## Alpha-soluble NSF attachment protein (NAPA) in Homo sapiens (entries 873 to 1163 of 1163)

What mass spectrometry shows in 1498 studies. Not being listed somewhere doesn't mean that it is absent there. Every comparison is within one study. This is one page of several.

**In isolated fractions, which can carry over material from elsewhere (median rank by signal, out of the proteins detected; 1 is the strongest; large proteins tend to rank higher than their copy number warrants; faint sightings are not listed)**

glioma cells, extracellular vesicles — rank 260 of 980 (1 study)
carotid atherosclerotic plaque, extracellular vesicles — rank 250 of 900 (1 study)
prefrontal cortex, large extracellular vesicles — rank 270 of 1100 (1 study)
HUVEC, culture medium — rank 470 of 3100 (1 study)
MHCC97L cells, extracellular vesicles — rank 330 of 1500 (1 study)
brain white matter, myelin — rank 580 of 4600 (1 study)
virions (Human betaherpesvirus 5 with Homo sapiens) — rank 420 of 2300 (2 studies, 390 to 450)
MCF7 cells, membrane and organelle fraction — rank 370 of 1800 (1 study)
MOLM-14 cells, extracellular vesicles — rank 470 of 2800 (1 study)
HEK293T cells, REEP5-positive ER membrane vesicles — rank 540 of 3700 (1 study)
THP-1 macrophages, lipid droplets — rank 360 of 1600 (1 study)
fibroblasts, organelles — rank 740 of 6700 (1 study)
umbilical vein endothelial cells, mitochondria — rank 490 of 2900 (1 study)
IMR-90 cells, lysosomes — rank 330 of 1300 (1 study)
C91/PL cells, virions (Homo sapiens with Human T-lymphotropic virus 1) — rank 420 of 2100 (1 study)
foreskin fibroblasts, cytoplasm — rank 720 of 5900 (1 study)
WI-26 fibroblasts, culture medium — rank 420 of 2000 (1 study)
fetal cortex cerebroids, cellular CHAPS-soluble fraction — rank 490 of 2700 (1 study)
lung, soluble fraction — rank 450 of 2300 (1 study)
ARPE-19 cells, late endosomes — rank 460 of 2400 (1 study)
retina, RIPA buffer extract — rank 640 of 4600 (1 study)
cerebral cortex, microvessels — rank 740 of 6100 (1 study)
K562 cells, lysosomal insoluble fraction — rank 570 of 3600 (1 study)
blood plasma, extracellular vesicles — rank 480 of 2500 (3 studies, 400 to 630)
induced pluripotent stem cells, mitochondria-enriched membranes — rank 550 of 3300 (1 study)
JEG-3 cells, extracellular vesicles — rank 390 of 1600 (1 study)
HEK293T cells, microsomes — rank 770 of 6400 (1 study)
fibroblasts, organelles (Homo sapiens with Murine respirovirus) — rank 800 of 6700 (1 study)
KG-1a cells, SMA-resistant membranes — rank 500 of 2700 (1 study)
ascites, extracellular vesicles — rank 540 of 2900 (1 study)
HEK293T cells, extracellular vesicles — rank 580 of 3400 (2 studies, 370 to 790)
DOK cells, migrasomes — rank 480 of 2300 (1 study)
MHCCLM3 cells, extracellular vesicles — rank 390 of 1500 (1 study)
Jurkat cells, extracellular vesicles — rank 660 of 4100 (2 studies, 320 to 1000)
white matter, extracellular vesicles — rank 630 of 3500 (1 study)
JEG-3 cells, extracellular vesicles (Homo sapiens with Zika virus) — rank 440 of 1600 (1 study)
HT-29 cells, extracellular vesicles — rank 520 of 2300 (1 study)
COLO 205 cells, culture medium — rank 520 of 2200 (1 study)
Caco-2 cells, extracellular vesicles — rank 460 of 1700 (1 study)
primary NK cells, extracellular vesicles — rank 460 of 1700 (1 study)
Expi293F cells, extracellular vesicles — rank 600 of 2900 (1 study)
engineered vascular tissue, soluble extract — rank 1000 of 8100 (1 study)
SW480 cells, extracellular vesicles — rank 500 of 2000 (1 study)
ARPE-19 cells, extracellular vesicles — rank 460 of 1700 (1 study)
aorta, anion exchange late peak — rank 460 of 1700 (1 study)
MCF7 cells, extracellular vesicles — rank 580 of 2600 (1 study)
fibroblasts, mitochondria-enriched membranes — rank 630 of 3100 (1 study)
breast adipose tissue, extracellular vesicles — rank 540 of 2300 (1 study)
SK-N-AS cells, plasma membrane — rank 760 of 4400 (1 study)
IMR-90 cells, insoluble fraction — rank 990 of 7300 (1 study)
U937 cells, culture medium — rank 540 of 2100 (1 study)
trophectoderm stem cells, extracellular vesicles — rank 560 of 2300 (1 study)
platelets, secretome — rank 520 of 1900 (1 study)
THP-1 cells, culture medium — rank 530 of 2000 (1 study)
amniotic fluid, extracellular vesicles — rank 770 of 4100 (2 studies, 650 to 880)
iPSC-derived astrocytes, extracellular vesicles — rank 740 of 3600 (1 study)
HT-29 cells, culture medium — rank 570 of 2200 (1 study)
U2OS cells, mitochondria-enriched membranes — rank 770 of 3900 (1 study)
iPSC-derived cortical neurons, insoluble fraction — rank 700 of 3200 (1 study)
NLF cells, plasma membrane — rank 820 of 4300 (1 study)
kidney organoids, cellular fraction — rank 810 of 4100 (1 study)
PANC-1 cells, extracellular vesicles — rank 640 of 2500 (1 study)
plasma cells, cell surface — rank 770 of 3500 (1 study)
fetal cortex cerebroids, soluble ECM fraction — rank 690 of 2800 (1 study)
fetal cortex cerebroids, insoluble extracellular matrix fraction — rank 660 of 2500 (1 study)
HEK293T cells, mitochondria — rank 690 of 2800 (2 studies, 570 to 820)
myoblasts, membranes — rank 720 of 3000 (1 study)
HEK293 cells, mitochondria — rank 1100 of 6900 (3 studies, 700 to 1200)
brain microvascular endothelial cells, extracellular vesicles — rank 710 of 2900 (1 study)
HIPEC cells, extracellular vesicles — rank 640 of 2200 (1 study)
apoptotic bodies, extracellular vesicles — rank 640 of 2200 (1 study)
HIPEC cells, extracellular vesicles (Homo sapiens with Human betaherpesvirus 5) — rank 650 of 2300 (1 study)
fibroblasts, cytosol — rank 1100 of 6100 (1 study)
hippocampus, RIPA buffer extract — rank 880 of 4200 (1 study)
SHEP21N cells, membranes — rank 780 of 3200 (1 study)
fibroblasts, cytosol (Homo sapiens with Murine respirovirus) — rank 1100 of 5900 (1 study)
3D bone model, culture medium — rank 670 of 2300 (1 study)
MRC-5 cells, membranes — rank 750 of 2800 (1 study)
iPSC-derived astrocytes, extracellular vesicles (Homo sapiens with JC polyomavirus) — rank 860 of 3600 (1 study)
MDA-MB-231 cells, cytosol — rank 930 of 4200 (1 study)
brain, sarkosyl-insoluble fraction — rank 740 of 2500 (1 study)
BEAS-2B cells, nucleus — rank 890 of 3600 (1 study)
glioblastoma cells, mitochondria-associated membranes — rank 1300 of 7500 (1 study)
RPE1 cells, chromatin — rank 1000 of 4600 (1 study)
naive pluripotent stem cells, chromatin — rank 1200 of 5600 (1 study)
liver, low-speed pellet — rank 940 of 3600 (1 study)
K562 cells, mitochondria — rank 900 of 3100 (1 study)
HEK293 cells, nucleoplasm — rank 1000 of 4000 (1 study)
HEK293 cells, cytosol — rank 950 of 3500 (1 study)
IMR-90 cells, soluble fraction — rank 1400 of 7100 (1 study)
iPSC-derived cardiac fibroblast matrix, decellularized extracellular matrix — rank 1300 of 5700 (1 study)
NCCIT cells, membranes — rank 1000 of 3400 (1 study)
kidney organoids, extracellular matrix — rank 1000 of 3500 (1 study)
U2OS cells, mitochondrial membranes — rank 1100 of 3600 (1 study)
angular gyrus, sarkosyl-insoluble fraction — rank 1600 of 7500 (1 study)
MDA-MB-231 cells, membranes — rank 1200 of 4300 (1 study)
engineered vascular tissue, ECM-enriched extract (guanidine) — rank 1700 of 7800 (1 study)
HBEC34-KT cells, culture medium — rank 1400 of 5000 (1 study)
LAPC-4 cells, extracellular vesicles — rank 1500 of 5600 (1 study)
HEK293F cells, cytoplasm — rank 1700 of 5700 (1 study)

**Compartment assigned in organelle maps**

cytoplasm (UniProt gives cell membrane) — MRC-5 cells, fibroblasts

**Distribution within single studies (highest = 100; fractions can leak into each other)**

HCC1419 cells 100, BT-20 cells 57, MCF7 cells 48, HCC1143 cells 46, down to MDA-MB-157 cells 32
MDA-MB-453 cells 100, SUM185PE cells 88, BT-549 cells 85, HCC1937 cells 65, down to HCC1599 cells 51
cortical neurons 100, induced pluripotent stem cells 67, neural progenitor cells 41
Kupffer cells 100, hepatocytes 98, hepatic stellate cells 66, liver sinusoidal endothelial cells 36
foreskin fibroblasts 100, embryoid bodies 49, induced pluripotent stem cells 47
HT-29 cells 100, RKO cells 71, induced pluripotent stem cells 40
NB4 cells 100, U-937 cells 63, PL-21 cells 63, Mono-Mac-6 cells 61, down to SKM-1 cells 18
SK-MEL-3 cells 100, RPMI-7951 cells 37, SH-4 cells 36, SK-MEL-1 cells 34, down to A375 cells 26
COR-L24 cells 100, TT cells 84, SU.86.86 cells 25, KYSE-270 cells 21
fractions of trophectoderm stem cells: extracellular vesicles 100, nanovesicles 47, whole 43
Jurkat cells 100, SK-N-AS cells 72, CAL-33 cells 68, HEK293T cells 48
RPE1 cells 100, U2OS cells 84, HEK293T cells 67, HCT116 cells 32
SNU-387 cells 100, Hep3B cells 82, PLC/PRF/5 cells 80, SNU-182 cells 72, down to HepG2 cells 46
BLM cells 100, LPS141 cells 71, SK-MEL-147 cells 64, MCF7 cells 62, down to K562 cells 40
SW1990 cells 100, Panc 10.05 cells 68, HPAC cells 63, AsPC-1 cells 49, down to MIA PaCa-2 cells 28
SNU-387 cells 100, Hep3B cells 83, PLC/PRF/5 cells 81, SNU-182 cells 72, down to PH5CM-LTb1 cells 43
astrocytes 100, GIN28 cells 92, GIN31 cells 78, GIN8 cells 47
KURAMOCHI cells 100, SK-OV-3 cells 71, JHOC-5 cells 60, IGROV1 cells 46, down to A2780 cells 29
BT-549 cells 100, MDA-MB-231 cells 45, MCF10A cells 31
fractions of HEK293T cells: REEP5-positive ER membrane vesicles 100, microsomes 77, whole 27
fractions of HEK293T cells: microsomes 100, SEC61b-positive ER membrane vesicles 77, whole 36

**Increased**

human 22Rv1 prostate cancer cells; PeS-9 (4 µM, 48 h) vs DMSO vehicle: 1.7× (n=3)
human A549 lung epithelial cells carrying an ISG15-promoter Renilla reporter (AIR cells); wild-type IFN-beta 10x vs mock: 1.6× (n=3)
human A549 lung epithelial cells carrying an ISG15-promoter Renilla reporter (AIR cells); IFN-beta deltaS13 1x vs mock: 1.6× (n=3)
human A549 lung epithelial cells carrying an ISG15-promoter Renilla reporter (AIR cells); IFN-beta deltaS13 10x vs mock: 1.7× (n=3)
human A549 lung epithelial cells carrying an ISG15-promoter Renilla reporter (AIR cells); IFN-beta deltaS13 vs wild-type IFN-beta, both at 1x dose: 1.5× (n=3)
primary B cells isolated from human peripheral blood and cultured; EBV infection (4 days) vs uninfected: 1.3× (n=3)
primary B cells isolated from human peripheral blood and cultured; EBV infection (14 days) vs uninfected: 1.4× (n=3)
primary B cells isolated from human peripheral blood and cultured; EBV infection (28 days) vs uninfected: 1.7× (n=3)
large extracellular vesicles isolated from blood plasma of healthy adults; 7 days storage vs immediate processing, citrate tube: 3.7× (n=3)
human BT-549 breast cancer cells vs human MCF-10A breast epithelial cells; BT-549 triple-negative breast cancer cells vs non-tumorigenic MCF-10A cells: 3.2× (n=9)
engineered cardiac microtissues from human embryonic stem cell-derived cardiomyocytes and fibroblasts; hESC-macrophage engraftment vs no macrophages, day 3: 1.5× (n=7)
primary human CD4 T cells; 100 U interferon-beta vs vehicle at time point 7: 1.5× (n=4)
primary human CD4 T cells; 1000 U interferon-beta vs vehicle at time point 7: 1.5× (n=4)
human cerebral organoids derived from stem cells; day 70 vs day 0 of differentiation: 1.3× (n=4)
human cerebral organoids derived from stem cells; day 120 vs day 0 of differentiation: 1.3× (n=4)
primary chronic lymphocytic leukemia B cells from peripheral blood of patients, cultured ex vivo; 96 h after BCR stimulation vs before stimulation: 1.6× (n=6)
primary human coronary artery endothelial cells cultured for 7 days; 1% O2 vs 20% O2 for 7 days: 1.9× (n=5)
cortical neurons differentiated from human induced pluripotent stem cells vs neural progenitor cells differentiated from human induced pluripotent stem cells; neurons vs neural progenitor cells: 2.4× (n=6)
10-week cortical organoids differentiated from human induced pluripotent stem cells vs human induced pluripotent stem cells (UCLiOO017-A-1 line); cortical organoids (IDMA medium) vs undifferentiated iPSCs: 1.8× (n=3)
10-week cortical organoids differentiated from human induced pluripotent stem cells vs human induced pluripotent stem cells (UCLiOO017-A-1 line); cortical organoids (BrainPhys medium) vs undifferentiated iPSCs: 2.3× (n=3)
human neural stem cells differentiated in culture for 14 days vs human neural stem cells in culture; 14 days of differentiation (PBS) vs undifferentiated: 1.6× (n=3)
embryoid bodies differentiated from human HS980 embryonic stem cells vs human HS980 embryonic stem cells; embryoid body differentiation vs undifferentiated stem cells: 1.3× (n=3)
human HAP1 cells; USP18 knockout vs wild type, both treated with IFN: 2.9× (n=3)
human HAP1 cells; IFNα2a vs untreated, in USP18 knockout: 2.9× (n=3)
human HEK293T cells; MG132 vs DMSO in cysteine-free medium: 2× (n=4)
human hematopoietic stem cells cultured ex vivo; day 11 vs day 7 of culture: 1.6× (n=4)
human induced pluripotent stem cells undergoing hepatogenic differentiation; day 12 of hepatogenic differentiation vs day 0 undifferentiated: 1.6× (n=4)
human induced pluripotent stem cells undergoing hepatogenic differentiation; day 12 of HC3X differentiation vs day 0 undifferentiated: 1.7× (n=4)
human HFF-1 foreskin fibroblasts; HCMV infection (48 h) vs mock, in wild-type cells: 1.6× (n=4)
human HT-1080 cells; PSTK knockout vs wild type: 1.6× (n=5)
secretome (conditioned medium) of human Huh-7 cells; 5 uM alpha-amanitin (24 h) vs DMSO control: 1.4× (n=2)
induced hepatocytes differentiated from human iPSCs in culture vs human induced pluripotent stem cells; induced hepatocytes vs iPSCs, both control: 1.7× (n=5)
human hiPSC-derived Ngn2-induced neurons vs human hiPSCs; Ngn2-induced neurons (18 days) vs hiPSCs: 1.8× (n=2)
H9 human embryonic stem cells differentiating into induced neurons by NGN2 induction; day 1 vs day 0 of neuronal differentiation: 1.5× (n=2)
H9 human embryonic stem cells differentiating into induced neurons by NGN2 induction; day 2 vs day 0 of neuronal differentiation: 2.2× (n=2)
H9 human embryonic stem cells differentiating into induced neurons by NGN2 induction; day 4 vs day 0 of neuronal differentiation: 2.4× (n=2)
H9 human embryonic stem cells differentiating into induced neurons by NGN2 induction; day 6 vs day 0 of neuronal differentiation: 2.3× (n=2); this study has 3 more such comparisons
human iPSC-derived NGN2-induced glial-free excitatory neurons (igNeurons) differentiated from iPSCs; 9 days of differentiation vs undifferentiated iPSCs: 3.1× (n=3)
human iPSC-derived NGN2-induced glial-free excitatory neurons (igNeurons) differentiated from iPSCs; day 40 neurons vs undifferentiated iPSCs: 3× (n=3)
human iPSC-derived cells carrying doxycycline-inducible NGN2, cultured feeder-free; day 7 of neuronal induction vs undifferentiated iPSCs: 3.8× (n=3)
human iPSC-derived cells carrying doxycycline-inducible NGN2, cultured feeder-free; day 14 of neuronal induction vs undifferentiated iPSCs: 2.6× (n=3)
human induced pluripotent stem cells differentiated into keratinocytes in culture; day 17 of differentiation vs day 0: 1.6× (n=5)
human KOLF2.1J iPSCs differentiated into neurons in culture; day 3 of neuronal differentiation vs undifferentiated iPSCs: 3.3× (n=5)
human KOLF2.1J iPSCs differentiated into neurons in culture; day 7 of neuronal differentiation vs undifferentiated iPSCs: 4.1× (n=5)
human KOLF2.1J iPSCs differentiated into neurons in culture; day 10 of neuronal differentiation vs undifferentiated iPSCs: 4.9× (n=5)
human KOLF2.1J iPSCs differentiated into neurons in culture; day 14 of neuronal differentiation vs undifferentiated iPSCs: 5.3× (n=5); this study has 2 more such comparisons
human NGN3-inducible iPSC-derived neurons (NGN3m line) differentiated in culture; day 3 vs day 0 of doxycycline-induced NGN3 differentiation: 2.9× (n=3)
human NGN3-inducible iPSC-derived neurons (NGN3m line) differentiated in culture; day 5 vs day 0 of doxycycline-induced NGN3 differentiation: 3.5× (n=3)
human Ff-I01 iPSCs differentiated into hepatocyte-like cells in 2D culture; day 17 of differentiation vs day 0 iPSCs: 1.5× (n=2)
human Ff-I01 iPSCs differentiated into hepatocyte-like cells in 2D culture; day 21 of differentiation vs day 0 iPSCs: 2.2× (n=3)
human jejunal enteroids derived from adult stem cells; basal-out suspension culture vs Matrigel culture, both in differentiation medium for 6 days: 1.5× (n=4)
human jejunal enteroids derived from adult stem cells; apical-out suspension culture vs Matrigel culture, both in differentiation medium for 6 days: 2× (n=4)
human JeKo-1 mantle cell lymphoma cells with CRISPR activation; CTL019 CAR-T cells (3 days) vs no CAR-T cells, non-targeting control: 1.7× (n=3)
adjacent non-tumour kidney tissue from patients with chromophobe renal cell carcinoma; chromophobe renal cell carcinoma tumour vs adjacent healthy kidney tissue: 2.4× (n=10)
human LNCaP cells grown in charcoal-stripped serum medium; 10 nM R1881 vs ethanol vehicle: 1.6× (n=3)
human MCF7 breast cancer cells; long-term estrogen-deprived (LTED) vs parental, both serum-starved and unstimulated: 1.6× (n=3)
human MDA-MB-231 breast cancer cells; palbociclib (7 days) vs DMSO, in serum-containing medium: 1.5× (n=2)
human MDA-MB-231 breast cancer cells; palbociclib (7 days) vs DMSO, serum-free medium for the last 24 h: 1.4× (n=3)
serum-free culture medium of human MDA-MB-231 breast cancer cells; palbociclib (7 days) vs DMSO: 1.4× (n=3)
extracellular vesicles secreted by human MOLM-14 acute myeloid leukemia cells; 100 nM crenolanib vs DMSO control: 1.3× (n=3)
surface proteins of human monocyte-derived macrophages differentiated in culture from CD14+ blood monocytes; interferon gamma (M1 polarisation) vs M-CSF-only control: 1.5× (n=2)
human PANC-1 pancreatic cancer cells; RMC-7977 (168 h) vs DMSO: 1.7× (n=3)
human pancreatic ductal adenocarcinoma cells; JWJ-01-306 (5 days) vs DMSO: 1.7× (n=3)
pancreatic cells differentiated in vitro from human embryonic stem cell line HUES8; day 59 duct-like organoids vs day 13 pancreatic progenitors: 1.4× (n=3)
human ReNcell neural stem cells differentiated into neurons; day 8 vs day 0 of neuronal induction, 2D culture: 1.4× (n=2)
human ReNcell neural stem cells differentiated into neurons; day 18 vs day 0 of neuronal induction, 2D culture: 1.3× (n=2)
human RPE1 cells arrested in G1 with palbociclib; palbociclib alone (enlarged) vs palbociclib plus Torin1 for 6 days: 1.4× (n=3)
human SH-SY5Y neuroblastoma cells; differentiation for 10 days vs undifferentiated, wild type: 1.5× (n=3)
skin biopsies of human volunteers and psoriasis patients; psoriatic lesional skin vs healthy skin: 3.6× (n=5)
skin biopsies of human volunteers and psoriasis patients; lesional vs normally looking skin of psoriasis patients: 3.2× (n=5)
full-thickness skin biopsies from leg wounds of healthy older adults; 7 days after wounding vs 1 day after wounding: 1.3× (n=14)
human SUM159 breast cancer cells; MZ1-resistant vs parental: 1.8× (n=4)
postoperative abdominal drain fluid from patients after pancreatic surgery; postoperative leakage vs no leakage, day 1 after surgery: 1.6× (n=14)
human THP-1 monocytic cells; interferon alpha (10 ng/mL, 16 h) vs untreated: 1.4× (n=3)
human THP-1 monocytic cells; 40 nM bis-HTE-dd-cGAMP for 18 h vs untreated: 1.8× (n=4)
serum-free conditioned medium from PMA-differentiated human THP-1 macrophages; M1 polarisation (IFN-γ and LPS) vs unpolarised M0: 1.5× (n=3)
human TOV-112D ovarian cancer cells treated with transfection reagent; tRNALeu(TAA) transfection vs no tRNA, both with 100 nM camptothecin: 1.5× (n=3)
human VCaP prostate cancer cells after 2 days in hormone-deprived medium; 1 nM R1881 for 28 h vs DMSO: 1.5× (n=3)
tissue-engineered human veins; reconditioning with whole blood vs decellularized: 1.4× (n=15)

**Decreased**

human neocortex-derived neuroepithelial stem cell cultures; 30 days of differentiation vs undifferentiated stem cells: 1.9× (n=3)
human neocortex-derived neuroepithelial stem cell cultures; 60 days of differentiation vs undifferentiated stem cells: 1.7× (n=3)
human neocortex-derived neuroepithelial stem cell cultures; 90 days of differentiation vs undifferentiated stem cells: 1.7× (n=3)
conditioned medium of human DiFi colorectal cancer cells; 3D bioreactor vs 2D plate culture, supermeres: quantified only in Supermere 2D (n=3)
esophageal biopsies from people; active eosinophilic esophagitis vs controls without active disease: 1.6× (n=15)
esophageal biopsies from humans; Barrett's esophagus vs normal esophagus: 1.7× (n=5)
laser-microdissected epithelial cells from human fallopian tube lesions and high-grade serous carcinoma; invasive carcinoma vs FOXJ1-negative epithelium: 1.6× (n=6)
extracellular vesicles from human HEK-293T cells; TSPAN2 overexpression vs CD63 overexpression: 1.5× (n=3)
immature hepatocytes (day 16 of differentiation) derived from human embryonic stem cells; HNF4A DNA-binding domain deletion vs wild type, at day 16: 1.6× (n=4)
human induced pluripotent stem cells 201B7 vs human dermal fibroblasts HDF1388 in culture; iPSC 201B7 vs parental dermal fibroblasts: 2× (n=3)
human Ff-I01 iPSCs differentiated into hepatocyte-like cells in 2D culture; day 11 of differentiation vs day 0 iPSCs: 1.3× (n=3)
human K029A melanoma cells; chronic BRAF-inhibitor resistant vs parental, both DMSO-treated: 1.7× (n=3)
immortalized human KM155C25 skeletal muscle satellite cells; differentiation day 3 (72 h) vs proliferating myoblasts (day -1): 1.3× (n=3)
immortalized human KM155C25 skeletal muscle satellite cells; differentiation day 4 (96 h) vs proliferating myoblasts (day -1): 1.5× (n=3)
WHO grade I meningioma tumour tissue from patients; formalin-fixed paraffin-embedded vs fresh frozen preservation: 1.6× (n=8)
neural progenitor cells differentiated from human induced pluripotent stem cells vs human induced pluripotent stem cells; neural progenitor cells vs pluripotent stem cells: 1.6× (n=6)
formalin-fixed paraffin-embedded soft tissue sarcoma tumours from patients; synovial sarcoma vs undifferentiated pleomorphic sarcoma: 1.8× (n=8)
formalin-fixed paraffin-embedded soft tissue sarcoma tumours from patients; dedifferentiated liposarcoma vs undifferentiated pleomorphic sarcoma: 1.7× (n=10)
human SW620 colorectal adenocarcinoma cells vs human SW480 colorectal adenocarcinoma cells; SW620 vs SW480 cells: 1.6× (n=3)
in vitro stimulated primary human T cells; chronic vs acute stimulation at day 8: 1.8× (n=3)

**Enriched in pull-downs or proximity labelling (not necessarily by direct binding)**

anti-HA pull-downs from human A549 cells expressing HA-tagged viral proteins; HA-SARS-CoV-2 ORF3 pull-down vs control pull-down: 5.5× (n=4)
anti-FLAG pull-downs from human AC16 cardiomyocytes; FLAG-PLIN5(Δ461-463) pull-down vs FLAG-β-Gal pull-down: quantified only in PLIN5 Δ461-463 IP (n=3)
human cerebrospinal fluid peptides in the flow-through of mixed-mode anion exchange glycopeptide enrichment; nanoparticle set B enrichment vs no nanoparticles: 3.7× (n=2)
co-immunoprecipitates from transfected human cells; IL-12alpha co-IP vs empty vector, both UV-irradiated: 2.5× (n=3)
GFP-nanobody pull-downs from human endothelial cells expressing mEGFP-tagged proteins; mEGFP-STXBP5 VAMP-like domain pull-down vs mEGFP alone: quantified only in VLD pull-down (n=3)
anti-HA pull-downs from human glioblastoma cells; CD47 pull-down vs control vector: 3.9× (n=3)
lysosome immunoprecipitates (LysoIP, HA-tagged) from patient-derived glioblastoma stem-like cells vs FLAG-tag control immunoprecipitates from patient-derived glioblastoma stem-like cells; HA lysosome IP vs FLAG control IP, both DMSO-treated: 3.3× (n=4)
lysosome immunoprecipitates (LysoIP, HA-tagged) from patient-derived glioblastoma stem-like cells vs FLAG-tag control immunoprecipitates from patient-derived glioblastoma stem-like cells; HA lysosome IP vs FLAG control IP, both mepazine-treated: 4.2× (n=4)
anti-FLAG pull-downs from human HEK293 cells; FLAG-ACAD11 pull-down vs empty vector control pull-down: 3.1× (n=5)
anti-Drp1 nanotrap and GFP-Trap pull-downs from soluble lysates of human HEK293 cells; Drp1 nanotrap D7 pull-down vs GFP-Trap control: 2.1× (n=3)
GFP-Trap pull-downs from human HEK293 cells overexpressing EGFP-tagged constructs; EGFP-MAST1 truncation mast27 pull-down vs EGFP alone: 24× (n=3)
GFP-Trap pull-downs from human HEK293 cells overexpressing EGFP-tagged constructs; EGFP-MAST1 truncation mast116 pull-down vs EGFP alone: 24× (n=3)
GFP-Trap pull-downs from human HEK293 cells overexpressing EGFP-tagged constructs; EGFP-MAST1 truncation mast168 pull-down vs EGFP alone: 25× (n=3)
antibody-guided proximity-labeling pull-downs from human HEK293T cells; anti-SSBP1 antibody vs control IgG: 18× (n=3)
antibody-guided proximity-labeling pull-downs from human HEK293T cells; anti-TOMM20 antibody vs control IgG: 7.3× (n=3)
lysosome immunoprecipitations from human 293T cells expressing tagged TMEM192; TMEM192-3xHA vs TMEM192-2xFLAG IP, in parental cells: 11× (n=4)
lysosome immunoprecipitations from human 293T cells expressing tagged TMEM192; TMEM192-3xHA vs TMEM192-2xFLAG IP, in TECPR2 mutant cells: 13× (n=4)
GFP-Trap pull-downs from lentivirally transduced human HUVECs; mEGFP-SEC22B pull-down vs mEGFP alone pull-down: quantified only in SEC22B-GFP (n=3)
antibody pull-downs from DSSO-crosslinked human Jurkat cells; anti-NOP14 pull-down vs isotype IgG control, cells treated with 10 nM vioprolide A: quantified only in NOP14 Ab, VioA (n=4)
anti-GFP pull-downs from human MCF-7 cells overexpressing GFP-tagged proteins vs anti-GFP pull-downs from human MCF-7 cells overexpressing GFP; GFP-TSPN6 pull-down vs GFP alone: 79× (n=4)
anti-FLAG pull-downs from human MDA-MB-231 cells; Flag-UBL3 pull-down vs Flag-UBL3 C113/114A mutant pull-down: quantified only in Flag-UBL3 (n=3)
anti-galectin-9 immunoprecipitates from human monocyte-derived dendritic cells vs anti-IgG isotype control immunoprecipitates from human monocyte-derived dendritic cells; galectin-9 IP vs isotype IgG IP: 7× (n=3)
streptavidin-enriched proteins from human SJSA-1 cells photo-crosslinked with clickable probes; probe 1 vs Navtemadlin alone without probe: quantified only in Probe 1 (n=4)
streptavidin-enriched proteins from human SJSA-1 cells photo-crosslinked with clickable probes; probe 2 vs Navtemadlin alone without probe: quantified only in Probe 2 (n=4)

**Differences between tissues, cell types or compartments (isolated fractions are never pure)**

Homo sapiens; embryonal carcinoma cells vs foreskin fibroblasts: 1.8× lower (n=3)
guanidine-HCl extracts of thoracic aortic aneurysm tissue from patients; anion exchange early peak vs protein extract: 3.1× higher (n=3)
guanidine-HCl extracts of thoracic aortic aneurysm tissue from patients; heparin cation exchange peak vs protein extract: 18× lower (n=4)
Homo sapiens cardiac progenitor cells extracellular vesicles; P1 subpopulation vs unfractionated bulk sEVs: 2.6× higher (n=4)
Homo sapiens cardiac progenitor cells extracellular vesicles; P2 subpopulation vs unfractionated bulk sEVs: 1.7× lower (n=4)
Homo sapiens cardiac progenitor cells extracellular vesicles; P3 subpopulation vs unfractionated bulk sEVs: 2.9× lower (n=4)
small extracellular vesicles from human cardiac progenitor cell cultures, SEC-separated; P1 vs P2 subpopulation: 5× higher (n=4)
cortical brain tissue of healthy adult humans; isolated cerebral vessels vs bulk cortical tissue: 2.7× higher (n=4)
Homo sapiens cultured cells; nucleus vs cytoplasm in mock-infected cells: 23× lower (n=4)
conditioned medium of human DiFi colorectal cancer cells; exomeres vs extracellular vesicle pellet, 3D culture: 4.3× lower (n=3)
conditioned medium of human DiFi colorectal cancer cells; supermeres vs extracellular vesicle pellet, 3D culture: quantified only in EV pellet 3D (n=3)
conditioned medium of human DiFi colorectal cancer cells grown in a 3D hollow-fiber bioreactor; non-vesicular fraction vs small EVs: quantified only in Small EVs (n=4)
Homo sapiens; embryonic stem cells vs foreskin fibroblasts: 1.7× lower (n=3)
Homo sapiens; fibroblasts vs embryonic stem cells: 1.9× higher (n=3)
Homo sapiens; fibroblastic focus vs adjacent alveoli: 1.5× lower (n=6)
Homo sapiens; fibroblasts vs iPSCs: 2.1× higher (n=3)
Homo sapiens; foreskin fibroblasts vs H9 embryonic stem cells: 1.5× higher (n=3)
Homo sapiens; foreskin fibroblasts vs HS980 embryonic stem cells: 1.4× higher (n=3)
Homo sapiens foreskin fibroblasts; nuclear vs cytoplasmic fraction, mock-infected: 2.4× lower (n=3)
Homo sapiens; HCT116 vs HCT15 cells, both with BSA vehicle: 2.7× lower (n=6)
human HEK293T cells expressing cleavable epitope-tagged REEP5; microsomes vs cell lysate: 2.7× higher (n=3)
human HEK293T cells expressing cleavable epitope-tagged SEC61b; microsomes vs cell lysate: 2.6× higher (n=3)
Homo sapiens; HT-29 cells vs iPSCs: 2.5× higher (n=3)
Homo sapiens; Huh-7 Lunet hepatoma cells vs HEK293 cells: 1.8× higher (n=4)
Homo sapiens; HUVECs vs iPSCs: 2.3× higher (n=3)
Homo sapiens; hiPS cells vs HEK293 cells, both carrying inducible KRAB-dCas9: 1.5× higher (n=3)
Homo sapiens iPSC-derived cortical neurons; neurites vs somata, wild-type ZNF804A: 1.6× higher (n=5)
Homo sapiens; KURAMOCHI vs OVSAHO cells: 2.7× higher (n=6)
Homo sapiens; KURAMOCHI vs NIHOVCAR3 cells: 3.1× higher (n=6)
Homo sapiens; KURAMOCHI vs CAOV3 cells: 2.2× higher (n=6)
Homo sapiens; liver sinusoidal endothelial cells vs hepatocytes: 2.7× lower (n=3)
Homo sapiens; MCF-7 vs HEK293 cells: 2.7× higher (n=3)
Homo sapiens; monocytes vs CD8+ T cells: 2.1× higher (n=4)
Homo sapiens; hSYN1::dTomato+ neurons vs SOX2::EGFP+ progenitors at day 40: 1.3× higher (n=3)
Homo sapiens; hSYN1::dTomato+ neurons vs SOX2::EGFP+ progenitors at day 60: 1.3× higher (n=3)
Homo sapiens; PC3 vs 22RV1 cells, both vehicle controls in full medium: 3.2× lower (n=2)
Homo sapiens; RKO cells vs iPSCs: 1.8× higher (n=3)
Homo sapiens; SCC-25 cells vs HSC-6 cells: 2× higher (n=3)
human SW480 colorectal cancer cells; small extracellular vesicles vs cell lysate: 2.7× higher (n=3)
human SW480 colorectal cancer cells; large extracellular vesicles vs cell lysate: 2.3× higher (n=3)
human SW620 colorectal cancer cells; small extracellular vesicles vs cell lysate: 2.2× higher (n=3)
human SW620 colorectal cancer cells; large extracellular vesicles vs cell lysate: 2.1× higher (n=3)
Homo sapiens trophectoderm stem cells; extracellular vesicles vs whole cell lysate: 2.5× higher (n=6)
Homo sapiens; visceral vs subcutaneous adipose tissue: 1.6× lower (n=32)

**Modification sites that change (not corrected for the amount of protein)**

S195 phosphorylation (P54920): human SW837 colorectal cancer cells; MRTX1257 (72 h) vs DMSO: 1.6× higher (n=4)
S26 phosphorylation (P54920): human DLD-1 cells; 10% serum (10 min) vs untreated: 21× higher (n=4)